Title: UBAP2, Ubiquitin associated protein 2 in Gallus gallus

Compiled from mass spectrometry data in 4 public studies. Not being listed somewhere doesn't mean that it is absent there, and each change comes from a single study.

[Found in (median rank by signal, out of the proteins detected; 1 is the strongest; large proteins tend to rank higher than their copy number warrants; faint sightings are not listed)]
embryonic fibroblasts [rank 840 of 2300 (1 study)]
brain [rank 2000 of 6300 (1 study)]
DT40 cells [rank 2300 of 4100 (1 study)]
liver [rank 3200 of 5300 (1 study)]